Proteins in human normal skin taken beside keloid scars (1 to 362 of 725)

Keloids are overgrown scars in which dermal fibroblasts proliferate and lay down excess collagen beyond the original wound. This sample is clinically normal skin taken next to the keloid when the scar was surgically excised from untreated patients. Whole tissue, including epidermis and dermis, was lysed in urea and analysed by label-free mass spectrometry.

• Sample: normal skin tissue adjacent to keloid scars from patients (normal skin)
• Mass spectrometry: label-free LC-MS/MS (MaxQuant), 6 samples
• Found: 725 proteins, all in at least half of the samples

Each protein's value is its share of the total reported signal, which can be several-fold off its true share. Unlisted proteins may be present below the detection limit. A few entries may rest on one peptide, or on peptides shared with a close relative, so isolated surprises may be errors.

• ALB (Albumin) | 310000 ppm
• HBB (Hemoglobin subunit beta) | 120000 ppm
• HBA1 (Hemoglobin subunit alpha) | 64000 ppm
• KRT1 (Keratin, type II cytoskeletal 1) | 46000 ppm
• KRT10 (Keratin, type I cytoskeletal 10) | 39000 ppm
• KRT14 (Keratin, type I cytoskeletal 14) | 25000 ppm
• KRT5 (Keratin, type II cytoskeletal 5) | 24000 ppm
• COL1A1 (Collagen alpha-1(I) chain) | 21000 ppm
• COL1A2 (Collagen alpha-2(I) chain) | 18000 ppm
• LUM (Lumican) | 18000 ppm
• IGHG1 | 15000 ppm
• VIM (Vimentin) | 13000 ppm
• IGK@ (IGK@ protein) | 9700 ppm
• TF (Serotransferrin) | 9400 ppm
• ACTB (Actin, cytoplasmic 1) | 8900 ppm
• LGALS7 (Galectin-7) | 8400 ppm
• COL1A1 | 8300 ppm
• ANXA2/ANXA2P2 (Annexin A2) | 7900 ppm
• GAPDH (Glyceraldehyde-3-phosphate dehydrogenase) | 7600 ppm
• COL6A3 (Collagen alpha-3(VI) chain) | 6400 ppm
• LMNA (Prelamin-A/C) | 5600 ppm
• DSP (Desmoplakin) | 5600 ppm
• IGHG2 (Immunoglobulin heavy constant gamma 2) | 5200 ppm
• DCN (Decorin) | 4500 ppm
• SERPINA1 (Alpha-1-antitrypsin) | 4400 ppm
• KRT2 (Keratin, type II cytoskeletal 2 epidermal) | 4300 ppm
• TUBB4B (Tubulin beta-4B chain) | 4100 ppm
• H2BC14/H2BC15/H2BC9/… (Histone H2B type 1-M) | 3700 ppm
• PRELP (Prolargin) | 3700 ppm
• H2AC14/H2AC12/H2AJ/… (Histone H2A type 1-J) | 3700 ppm
• C3 (Complement C3) | 3300 ppm
• COL14A1 (Collagen alpha-1(XIV) chain) | 3000 ppm
• EEF1A1/EEF1A1P5 (Elongation factor 1-alpha 1) | 2900 ppm
• IGL@ (IGL@ protein) | 2900 ppm
• POSTN (Periostin) | 2800 ppm
• ENO1 (Alpha-enolase) | 2700 ppm
• TPSAB1/TPSB2 (Tryptase alpha/beta-1) | 2600 ppm
• JUP (Junction plakoglobin) | 2600 ppm
• A2M (Alpha-2-macroglobulin) | 2400 ppm
• PPIA (Peptidyl-prolyl cis-trans isomerase A) | 2400 ppm
• SFN (14-3-3 protein sigma) | 2200 ppm
• MFAP4 (Microfibril-associated glycoprotein 4) | 2200 ppm
• KRT15 (Keratin, type I cytoskeletal 15) | 2100 ppm
• COL3A1 (Collagen alpha-1(III) chain) | 2100 ppm
• HPX (Hemopexin) | 2000 ppm
• OGN (Mimecan) | 2000 ppm
• HBD (Hemoglobin subunit delta) | 1900 ppm
• HSPB1 (Heat shock protein beta-1) | 1900 ppm
• FASN (Fatty acid synthase) | 1900 ppm
• AHNAK (Neuroblast differentiation-associated protein AHNAK) | 1900 ppm
• ACTN4 (Alpha-actinin-4) | 1800 ppm
• ACTC1/ACTA1/ACTA2/… (Actin, alpha cardiac muscle 1) | 1800 ppm
• ORM1 (Alpha-1-acid glycoprotein 1) | 1800 ppm
• FGG (Fibrinogen gamma chain) | 1700 ppm
• IGHA1 (Immunoglobulin heavy constant alpha 1) | 1700 ppm
• LGALS1 (Galectin-1) | 1500 ppm
• CA1 (Carbonic anhydrase 1) | 1500 ppm
• MYH9 (Myosin-9) | 1500 ppm
• TUBA1B (Tubulin alpha-1B chain) | 1400 ppm
• FGB (Fibrinogen beta chain) | 1400 ppm
• GSN (Gelsolin) | 1400 ppm
• FLNA (Filamin-A) | 1400 ppm
• COL6A2 (Collagen alpha-2(VI) chain) | 1400 ppm
• PKM (Pyruvate kinase PKM) | 1400 ppm
• TPI1 (Triosephosphate isomerase) | 1300 ppm
• IGHM (Immunoglobulin heavy constant mu) | 1300 ppm
• ATP5F1B (ATP synthase F(1) complex subunit beta, mitochondrial) | 1300 ppm
• ANXA5 (Annexin A5) | 1200 ppm
• DSG1 (Desmoglein-1) | 1200 ppm
• LDHA (L-lactate dehydrogenase A chain) | 1200 ppm
• FN1 (Fibronectin) | 1200 ppm
• APOA1 (Apolipoprotein A-I) | 1100 ppm
• ATP5F1A (ATP synthase F(1) complex subunit alpha, mitochondrial) | 1100 ppm
• HSPA1B/HSPA1A (Heat shock 70 kDa protein 1B) | 1100 ppm
• ANXA1 (Annexin A1) | 1100 ppm
• FLG (Filaggrin) | 1100 ppm
• RPS27A (Ubiquitin-ribosomal protein eS31 fusion protein) | 1100 ppm
• GSTP1 (Glutathione S-transferase P) | 1100 ppm
• ALDOA (Fructose-bisphosphate aldolase A) | 1100 ppm
• COL6A1 (Collagen alpha-1(VI) chain) | 1000 ppm
• ASPN (Asporin) | 1000 ppm
• NIT2 (Omega-amidase NIT2) | 1000 ppm
• CP (Ceruloplasmin) | 970 ppm
• SPTAN1 (Spectrin alpha chain, non-erythrocytic 1) | 890 ppm
• PRDX1 (Peroxiredoxin-1) | 890 ppm
• PLEC (Plectin) | 890 ppm
• LGALS3 (Galectin-3) | 890 ppm
• FGA (Fibrinogen alpha chain) | 820 ppm
• HP (Haptoglobin) | 800 ppm
• TNXB (Tenascin-X) | 770 ppm
• GC (Vitamin D-binding protein) | 760 ppm
• AHSG (Alpha-2-HS-glycoprotein) | 750 ppm
• MYL6 (Myosin light polypeptide 6) | 740 ppm
• PGK1 (Phosphoglycerate kinase 1) | 730 ppm
• SERPINB5 (Serpin B5) | 720 ppm
• DSC3 (Desmocollin-3) | 710 ppm
• DPT (Dermatopontin) | 710 ppm
• AKR7A2 (Aflatoxin B1 aldehyde reductase member 2) | 690 ppm, seen in 5 of 6
• C4B (Complement C4-B) | 680 ppm
• TTR (Transthyretin) | 660 ppm
• CFH (Complement factor H) | 640 ppm
• SBSN (Suprabasin) | 630 ppm
• VCP (Transitional endoplasmic reticulum ATPase) | 630 ppm
• SOD3 (Extracellular superoxide dismutase [Cu-Zn]) | 620 ppm
• PRDX6 (Peroxiredoxin-6) | 620 ppm
• MIF (Macrophage migration inhibitory factor) | 620 ppm
• CASP14 (Caspase-14) | 590 ppm
• A1BG (Alpha-1B-glycoprotein) | 590 ppm
• MDH2 (Malate dehydrogenase, mitochondrial) | 590 ppm
• CFL1 (Cofilin-1) | 590 ppm
• PRDX2 (Peroxiredoxin-2) | 580 ppm
• PKP1 (Plakophilin-1) | 580 ppm
• CSE1L (Exportin-2) | 580 ppm
• YWHAZ (14-3-3 protein zeta/delta) | 560 ppm
• GPI (Glucose-6-phosphate isomerase) | 550 ppm
• H4C1 (Histone H4) | 540 ppm
• EEF2 (Elongation factor 2) | 540 ppm
• F13A1 (Coagulation factor XIII A chain) | 540 ppm
• S100A6 (Protein S100-A6) | 540 ppm
• HSPA8 (Heat shock cognate 71 kDa protein) | 530 ppm
• PFN1 (Profilin-1) | 520 ppm
• FBLN1 (Fibulin-1) | 510 ppm
• HNRNPK (Heterogeneous nuclear ribonucleoprotein K) | 510 ppm
• P4HB (Protein disulfide-isomerase) | 500 ppm
• FLNB (Filamin-B) | 480 ppm
• CLTC (Clathrin heavy chain 1) | 470 ppm
• SERPINH1 (Serpin H1) | 470 ppm
• HSPD1 (60 kDa heat shock protein, mitochondrial) | 460 ppm
• APOH (Beta-2-glycoprotein 1) | 460 ppm
• PARK7 (Parkinson disease protein 7) | 460 ppm
• EPPK1 (Epiplakin) | 450 ppm
• PDIA3 (Protein disulfide-isomerase A3) | 450 ppm
• S100A4 (Protein S100-A4) | 450 ppm
• TLN1 (Talin-1) | 440 ppm
• SLC25A6 (ADP/ATP translocase 3) | 440 ppm
• PEBP1 (Phosphatidylethanolamine-binding protein 1) | 440 ppm
• KRT6A (Keratin, type II cytoskeletal 6A) | 430 ppm, seen in 5 of 6
• GANAB (Neutral alpha-glucosidase AB) | 410 ppm
• SOD1 (Superoxide dismutase [Cu-Zn]) | 410 ppm
• RPSA (Small ribosomal subunit protein uS2) | 410 ppm
• S100A10 (Protein S100-A10) | 400 ppm
• TPM4 (Tropomyosin alpha-4 chain) | 400 ppm
• IQGAP1 (Ras GTPase-activating-like protein IQGAP1) | 400 ppm
• CAP1 (Adenylyl cyclase-associated protein 1) | 400 ppm
• MSN (Moesin) | 390 ppm
• TRIM29 (Tripartite motif-containing protein 29) | 380 ppm
• FBN1 (Fibrillin-1) | 380 ppm
• RPLP2 (Large ribosomal subunit protein P2) | 370 ppm
• HSP90B1 (Endoplasmin) | 360 ppm
• FABP5 (Fatty acid-binding protein 5) | 360 ppm
• CTSD (Cathepsin D) | 360 ppm
• TGFBI (Transforming growth factor-beta-induced protein ig-h3) | 350 ppm
• TAGLN2 (Transgelin-2) | 340 ppm
• NPM1 (Nucleophosmin) | 340 ppm
• BGN (Biglycan) | 340 ppm
• IGHG3 (Immunoglobulin heavy constant gamma 3) | 310 ppm
• HSPA5 (Endoplasmic reticulum chaperone BiP) | 300 ppm
• CBR1 (Carbonyl reductase [NADPH] 1) | 300 ppm
• KRT17 (Keratin, type I cytoskeletal 17) | 300 ppm
• ADH1B/ADH1A (All-trans-retinol dehydrogenase [NAD(+)] ADH1B) | 300 ppm
• IGHG4 (Immunoglobulin heavy constant gamma 4) | 300 ppm, seen in 5 of 6
• CAT (Catalase) | 300 ppm
• COL12A1 (Collagen alpha-1(XII) chain) | 300 ppm
• S100A7 (Protein S100-A7) | 290 ppm, seen in 5 of 6
• HSP90AA1 (Heat shock protein HSP 90-alpha) | 290 ppm
• FMOD (Fibromodulin) | 280 ppm
• CA2 (Carbonic anhydrase 2) | 280 ppm
• GLUD1/GLUD2 (Glutamate dehydrogenase 1, mitochondrial) | 270 ppm
• HNRNPA2B1 (Heterogeneous nuclear ribonucleoproteins A2/B1) | 270 ppm
• APOB (Apolipoprotein B-100) | 270 ppm
• GDI2 (Rab GDP dissociation inhibitor beta) | 270 ppm
• CAPG (Macrophage-capping protein) | 260 ppm
• RNH1 (Ribonuclease inhibitor) | 260 ppm
• RACK1 (Small ribosomal subunit protein RACK1) | 260 ppm
• KNG1 (Kininogen-1) | 260 ppm
• TPM3 (Tropomyosin alpha-3 chain) | 260 ppm
• TAGLN (Transgelin) | 250 ppm
• SLC4A1 (Band 3 anion transport protein) | 250 ppm, seen in 5 of 6
• HSPE1 (10 kDa heat shock protein, mitochondrial) | 250 ppm
• TKT (Transketolase) | 240 ppm
• TPP1 (Tripeptidyl-peptidase 1) | 240 ppm, seen in 5 of 6
• TUBB (Tubulin beta chain) | 230 ppm
• AZGP1 (Zinc-alpha-2-glycoprotein) | 230 ppm
• HNRNPU (Heterogeneous nuclear ribonucleoprotein U) | 230 ppm
• ALDH2 (Aldehyde dehydrogenase, mitochondrial) | 230 ppm
• VAT1 (Synaptic vesicle membrane protein VAT-1 homolog) | 220 ppm
• LAMP1 (Lysosome-associated membrane glycoprotein 1) | 220 ppm
• PLS3 (Plastin-3) | 220 ppm
• AGT (Angiotensinogen) | 220 ppm
• TUBB8 (Tubulin beta-8 chain) | 220 ppm
• RAN (GTP-binding nuclear protein Ran) | 220 ppm
• DPYSL3 (Dihydropyrimidinase-related protein 3) | 220 ppm
• ORM2 (Alpha-1-acid glycoprotein 2) | 210 ppm
• CALM3 (Calmodulin) | 210 ppm
• FSCN1 (Fascin) | 210 ppm
• HADHB (Trifunctional enzyme subunit beta, mitochondrial) | 210 ppm
• HBG1 (Hemoglobin subunit gamma-1) | 210 ppm, seen in 5 of 6
• ACTN1 (Alpha-actinin-1) | 200 ppm
• AHNAK2 (Protein AHNAK2) | 200 ppm
• SPTBN1 (Spectrin beta chain, non-erythrocytic 1) | 190 ppm
• CALML5 (Calmodulin-like protein 5) | 190 ppm
• LCP1 (Plastin-2) | 190 ppm
• ITIH2 (Inter-alpha-trypsin inhibitor heavy chain H2) | 190 ppm
• PPL (Periplakin) | 190 ppm
• KRT77 (Keratin, type II cytoskeletal 1b) | 190 ppm
• RAD23B (UV excision repair protein RAD23 homolog B) | 190 ppm
• PPIB (Peptidyl-prolyl cis-trans isomerase B) | 190 ppm
• UQCRC2 (Cytochrome b-c1 complex subunit 2, mitochondrial) | 180 ppm
• H2AC6/H2AC25/H2AC4 (Histone H2A type 1-C) | 180 ppm
• VCL (Vinculin) | 180 ppm
• CLIC1 (Chloride intracellular channel protein 1) | 180 ppm
• TXN (Thioredoxin) | 180 ppm
• OLFML1 (Olfactomedin-like protein 1) | 180 ppm
• SERPINC1 (Antithrombin-III) | 180 ppm
• DPYSL2 (Dihydropyrimidinase-related protein 2) | 180 ppm
• DYNC1H1 (Cytoplasmic dynein 1 heavy chain 1) | 180 ppm
• AKR1B1 (Aldo-keto reductase family 1 member B1) | 170 ppm
• H3C15/H3-4 (Histone H3.2) | 170 ppm, seen in 5 of 6
• KRT79 (Keratin, type II cytoskeletal 79) | 160 ppm, seen in 5 of 6
• S100A11 (Protein S100-A11) | 160 ppm
• HSPA9 (Stress-70 protein, mitochondrial) | 160 ppm
• RHOA/RHOC (Transforming protein RhoA) | 160 ppm
• COL5A2 (Collagen alpha-2(V) chain) | 160 ppm
• BLVRB (Flavin reductase (NADPH)) | 160 ppm
• PGAM1 (Phosphoglycerate mutase 1) | 160 ppm
• PLG (Plasminogen) | 160 ppm
• APOA2 (Apolipoprotein A-II) | 150 ppm
• NME2/NME1/NME2P1 (Nucleoside diphosphate kinase B) | 150 ppm
• PCOLCE (Procollagen C-endopeptidase enhancer 1) | 150 ppm
• ANXA6 (Annexin A6) | 150 ppm
• CMA1 (Chymase) | 150 ppm
• IDH1 (Isocitrate dehydrogenase [NADP] cytoplasmic) | 150 ppm
• IGHV3OR16-9 (Immunoglobulin heavy variable 3/OR16-9 (non-functional)) | 150 ppm
• HSP90AB1 (Heat shock protein HSP 90-beta) | 150 ppm
• GOT2 (Aspartate aminotransferase, mitochondrial) | 150 ppm
• SKIL (Ski-like protein) | 150 ppm
• F2 (Prothrombin) | 140 ppm
• CRABP2 (Cellular retinoic acid-binding protein 2) | 140 ppm
• YWHAE (14-3-3 protein epsilon) | 140 ppm
• ESD (S-formylglutathione hydrolase) | 140 ppm
• RPLP0 (Large ribosomal subunit protein uL10) | 140 ppm
• EIF4A1 (Eukaryotic initiation factor 4A-I) | 140 ppm
• DLD (Dihydrolipoyl dehydrogenase, mitochondrial) | 140 ppm, seen in 5 of 6
• SERPINF1 (Pigment epithelium-derived factor) | 140 ppm
• DDX39B (Spliceosome RNA helicase DDX39B) | 140 ppm
• RPN1 (Dolichyl-diphosphooligosaccharide--protein glycosyltransferase subunit 1) | 140 ppm
• B2M (Beta-2-microglobulin) | 140 ppm, seen in 5 of 6
• ARF1/ARF3 (ADP-ribosylation factor 1) | 140 ppm
• CAPNS1 (Calpain small subunit 1) | 130 ppm, seen in 5 of 6
• RPS7 (Small ribosomal subunit protein eS7) | 130 ppm
• CFB (Complement factor B) | 130 ppm
• MGST3 (Glutathione S-transferase 3, mitochondrial) | 130 ppm
• EEF1G (Elongation factor 1-gamma) | 130 ppm
• CLEC3B (Tetranectin) | 130 ppm
• NDRG1 (Protein NDRG1) | 130 ppm
• DDAH2 (Putative hydrolase DDAH2) | 130 ppm, seen in 5 of 6
• ITIH4 (Inter-alpha-trypsin inhibitor heavy chain H4) | 120 ppm
• TYMP (Thymidine phosphorylase) | 120 ppm
• PHB1 (Prohibitin 1) | 120 ppm, seen in 5 of 6
• ACAT1 (Acetyl-CoA acetyltransferase, mitochondrial) | 120 ppm
• CPNE3/CPNE2/CPNE9 (Copine-3) | 120 ppm, seen in 5 of 6
• CCT5 (T-complex protein 1 subunit epsilon) | 120 ppm, seen in 5 of 6
• ALOX15B (Polyunsaturated fatty acid lipoxygenase ALOX15B) | 120 ppm, seen in 3 of 6
• A2ML1 (Alpha-2-macroglobulin-like protein 1) | 120 ppm
• SH3BGRL3 (SH3 domain-binding glutamic acid-rich-like protein 3) | 120 ppm
• CTSG (Cathepsin G) | 120 ppm
• VDAC1 (Non-selective voltage-gated ion channel VDAC1) | 120 ppm
• VPS29 (Vacuolar protein sorting-associated protein 29) | 120 ppm
• IDH2 (Isocitrate dehydrogenase [NADP], mitochondrial) | 120 ppm
• LDHB (L-lactate dehydrogenase B chain) | 120 ppm
• CMPK1 (UMP-CMP kinase) | 120 ppm
• EIF5A/EIF5A2/EIF5AL1 (Eukaryotic translation initiation factor 5A-1) | 120 ppm
• ANXA8L1/ANXA8 (Annexin A8-like protein 1) | 120 ppm
• DSC1 (Desmocollin-1) | 120 ppm
• TUBA1A/TUBA3E (Tubulin alpha-1A chain) | 120 ppm
• IGKV3-20 (Ig kappa chain V-III region HIC) | 120 ppm
• CALR (Calreticulin) | 110 ppm
• XRCC5 (X-ray repair cross-complementing protein 5) | 110 ppm
• HNRNPC (Heterogeneous nuclear ribonucleoproteins C1/C2) | 110 ppm
• PCBP1 (Poly(rC)-binding protein 1) | 110 ppm
• NACA (Nascent polypeptide-associated complex subunit alpha) | 110 ppm
• RPL6 (Large ribosomal subunit protein eL6) | 110 ppm
• BANF1 (Barrier-to-autointegration factor) | 110 ppm
• SERPING1 (Plasma protease C1 inhibitor) | 110 ppm
• HNRNPD (Heterogeneous nuclear ribonucleoprotein D0) | 110 ppm
• TALDO1 (Transaldolase) | 110 ppm
• NID1 (Nidogen-1) | 110 ppm
• HSPG2 (Basement membrane-specific heparan sulfate proteoglycan core protein) | 110 ppm
• DES (Desmin) | 110 ppm, seen in 5 of 6
• B4DE59 (cDNA FLJ60424, highly similar to Junction plakoglobin) | 110 ppm, seen in 5 of 6
• YWHAB (14-3-3 protein beta/alpha) | 110 ppm, seen in 5 of 6
• IGKV1-5 (Immunoglobulin kappa variable 1-5) | 110 ppm
• C5 (Complement C5) | 110 ppm, seen in 3 of 6
• GPX3 (Glutathione peroxidase 3) | 100 ppm, seen in 5 of 6
• PHB2 (Prohibitin-2) | 100 ppm
• SERPINB12 (Serpin B12) | 100 ppm
• MDH1 (Malate dehydrogenase, cytoplasmic) | 100 ppm
• SERPIND1 (Heparin cofactor 2) | 100 ppm
• H1-2/H1-4/H1-3 (Histone H1.2) | 100 ppm, seen in 5 of 6
• IGHV5-51/IGHV5-10-1 (Immunoglobulin heavy variable 5-51) | 100 ppm, seen in 5 of 6
• KRTDAP (Keratinocyte differentiation-associated protein) | 100 ppm
• PA2G4 (Proliferation-associated protein 2G4) | 100 ppm
• YWHAG (14-3-3 protein gamma) | 100 ppm
• TSPO (Translocator protein) | 99 ppm
• AKR1A1 (Aldo-keto reductase family 1 member A1) | 99 ppm
• CYB5R3 (NADH-cytochrome b5 reductase 3) | 99 ppm
• UBA1 (Ubiquitin-like modifier-activating enzyme 1) | 98 ppm
• GNAI2/GNAO1 (Guanine nucleotide-binding protein G(i) subunit alpha-2) | 97 ppm
• ACTR3 (Actin-related protein 3) | 97 ppm
• KRT7 (Keratin, type II cytoskeletal 7) | 96 ppm, seen in 5 of 6
• VDAC2 (Non-selective voltage-gated ion channel VDAC2) | 96 ppm
• ALDH9A1 (4-trimethylaminobutyraldehyde dehydrogenase) | 96 ppm
• SH3BGRL (Adapter SH3BGRL) | 96 ppm
• SELENBP1 (Methanethiol oxidase) | 95 ppm
• DSTN (Destrin) | 94 ppm
• ANXA4 (Annexin A4) | 93 ppm
• SOD2 (Superoxide dismutase [Mn], mitochondrial) | 92 ppm
• LAP3 (Cytosol aminopeptidase) | 92 ppm
• WDR1 (WD repeat-containing protein 1) | 91 ppm
• ARHGAP1 (Rho GTPase-activating protein 1) | 91 ppm, seen in 5 of 6
• FLG2 (Filaggrin-2) | 91 ppm
• TUBB2A/TUBB2B (Tubulin beta-2A chain) | 91 ppm
• PSME2 (Proteasome activator complex subunit 2) | 90 ppm, seen in 5 of 6
• GARS1 (Glycine--tRNA ligase) | 90 ppm
• CD44 (CD44 antigen) | 89 ppm
• EHD2 (EH domain-containing protein 2) | 89 ppm
• CD9 (CD9 antigen) | 88 ppm, seen in 5 of 6
• AKR1C1 (Aldo-keto reductase family 1 member C1) | 88 ppm
• SLC25A3 (Solute carrier family 25 member 3) | 88 ppm
• TXNDC5 (Thioredoxin domain-containing protein 5) | 87 ppm
• CAPZA1 (F-actin-capping protein subunit alpha-1) | 86 ppm
• PCYOX1 (Prenylcysteine oxidase 1) | 85 ppm
• ABI3BP (Target of Nesh-SH3) | 84 ppm
• OLFML3 (Olfactomedin-like protein 3) | 83 ppm
• ITIH1 (Inter-alpha-trypsin inhibitor heavy chain H1) | 83 ppm, seen in 5 of 6
• ARL8B/ARL8A (ADP-ribosylation factor-like protein 8B) | 83 ppm, seen in 5 of 6
• HNRNPM (Heterogeneous nuclear ribonucleoprotein M) | 82 ppm
• CAPN1 (Calpain-1 catalytic subunit) | 82 ppm
• CCDC80 (Coiled-coil domain-containing protein 80) | 81 ppm, seen in 3 of 6
• HSPA6/HSPA7 (Heat shock 70 kDa protein 6) | 81 ppm, seen in 4 of 6
• Q9UL78 (Myosin-reactive immunoglobulin light chain variable region) | 80 ppm, seen in 4 of 6
• CCT2 (T-complex protein 1 subunit beta) | 80 ppm
• HINT1 (Adenosine 5'-monophosphoramidase HINT1) | 80 ppm
• B4E1B2 (Serotransferrin) | 79 ppm, seen in 3 of 6
• CAND1 (Cullin-associated NEDD8-dissociated protein 1) | 79 ppm
• COX2 (Cytochrome c oxidase subunit 2) | 77 ppm, seen in 4 of 6
• ACTR2 (Actin-related protein 2) | 77 ppm
• SEPTIN2 (Septin-2) | 77 ppm, seen in 5 of 6
• IGKV1-39 (Immunoglobulin kappa variable 1-39) | 76 ppm, seen in 5 of 6
• XRCC6 (X-ray repair cross-complementing protein 6) | 76 ppm
• PRDX5 (Peroxiredoxin-5, mitochondrial) | 76 ppm
• LYPD3 (Ly6/PLAUR domain-containing protein 3) | 76 ppm
• HMGCS1 (Hydroxymethylglutaryl-CoA synthase, cytoplasmic) | 75 ppm, seen in 4 of 6
• PPP2R1A (Serine/threonine-protein phosphatase 2A 65 kDa regulatory subunit A alpha isoform) | 75 ppm
• FBLN2 (Fibulin-2) | 74 ppm
• PPA1 (Inorganic pyrophosphatase) | 74 ppm
• FKBP10 (Peptidyl-prolyl cis-trans isomerase FKBP10) | 74 ppm, seen in 3 of 6
• PSMD7 (26S proteasome non-ATPase regulatory subunit 7) | 74 ppm
• CALML3 (Calmodulin-like protein 3) | 74 ppm, seen in 5 of 6
• CTNNB1 (Catenin beta-1) | 74 ppm
• VTN (Vitronectin) | 74 ppm
• PGLYRP2 (N-acetylmuramoyl-L-alanine amidase) | 73 ppm

Plasma proteins (albumin, transferrin, immunoglobulins, complement C3) and haemoglobin rank near the top, reflecting blood and interstitial fluid held in the dermis rather than proteins made by skin cells. Alongside them the two skin layers are clearly represented: epidermal keratins KRT1, KRT10, KRT14 and KRT5 with galectin-7 and desmoplakin, and dermal type I collagen, lumican, decorin and collagen VI. Mast cell tryptase is also detected.